**Arabidopsis thaliana UGT76C2 (UDP-glycosyltransferase 76C2)**

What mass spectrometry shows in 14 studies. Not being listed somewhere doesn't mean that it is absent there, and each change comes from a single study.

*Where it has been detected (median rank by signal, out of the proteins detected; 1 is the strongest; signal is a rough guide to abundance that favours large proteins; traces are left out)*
shoot: no. 2500 of 5300 (2 studies, 2000 to 3000)
seedling: no. 3000 of 6100 (5 studies, 2100 to 3600)
whole plant: no. 3400 of 7700 (2 studies, 2400 to 4400)
root: no. 3300 of 6600 (5 studies, 1800 to 4400)

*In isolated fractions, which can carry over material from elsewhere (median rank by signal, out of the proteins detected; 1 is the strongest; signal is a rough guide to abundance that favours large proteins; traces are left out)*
cell suspension culture, soluble fraction: no. 1700 of 6000 (1 study)

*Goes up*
24 h white light vs 0 h (etiolated) — whole seedlings of Arabidopsis thaliana Col-0 grown 3 days in the dark — 2.3× (n=3)
48 h white light vs 0 h (etiolated) — whole seedlings of Arabidopsis thaliana Col-0 grown 3 days in the dark — 2.7× (n=3)
72 h white light vs 0 h (etiolated) — whole seedlings of Arabidopsis thaliana Col-0 grown 3 days in the dark — 3.2× (n=3)
96 h white light vs 0 h (etiolated) — whole seedlings of Arabidopsis thaliana Col-0 grown 3 days in the dark — 4.2× (n=3)

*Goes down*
pNHP1 line vs wild type — leaves of 28-day-old Arabidopsis thaliana plants — quantified only in Wild type (n=3)
pNHP2 line vs wild type — leaves of 28-day-old Arabidopsis thaliana plants — quantified only in Wild type (n=3)
10 mM KNO3 vs 1 mM KNO3, in anac mutant — roots of 11-day-old Arabidopsis thaliana seedlings — 2.6× (n=3)
lon1-1 mutant vs wild type Col-0 — 8-day-old dark-grown seedlings of Arabidopsis thaliana — 1.6× (n=3)
nitrogen starvation vs control with nitrogen — Arabidopsis thaliana Col-0 plants — 2.9× (n=4)